Metabolites identified by spectral matching in human HuH-7 hepatoma cells loaded with oleic acid

HuH-7 is a human liver cancer cell line that is widely used to model hepatocyte lipid handling. The lines here were engineered to overexpress or knock down genes linked to non-alcoholic fatty liver disease: GCKR (glucokinase regulator), PPP1R3B (a glycogen-targeting phosphatase subunit) and TM6SF2 (involved in secreting lipid as lipoproteins). Cells were moved to delipidated serum, then fed BSA-bound oleic acid for 24 hours to load them with fat, and were quenched in liquid nitrogen before positive-mode LC-MS/MS. Compounds were named by matching fragment spectra to reference libraries, with all lines pooled.

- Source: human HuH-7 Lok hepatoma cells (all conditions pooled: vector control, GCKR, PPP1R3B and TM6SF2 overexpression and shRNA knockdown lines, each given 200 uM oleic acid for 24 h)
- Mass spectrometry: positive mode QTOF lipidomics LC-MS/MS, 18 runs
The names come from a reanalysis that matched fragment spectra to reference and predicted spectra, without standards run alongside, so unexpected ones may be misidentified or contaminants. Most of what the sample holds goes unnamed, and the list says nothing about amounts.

- N1-Acetylspermidine — found in 11 of 18 runs
- Glutamic acid — found in 2 of 18 runs
- Glycerophosphocholine — found in 2 of 18 runs
- Spermidine — found in 2 of 18 runs

Two of the identified compounds are polyamines: spermidine and its acetylated breakdown product N1-acetylspermidine, the latter matched in far more runs than any other compound. Glycerophosphocholine forms when phosphatidylcholine is broken down, which fits cells that are remodelling membrane lipids. The method was designed for lipids, so few polar metabolites were matched.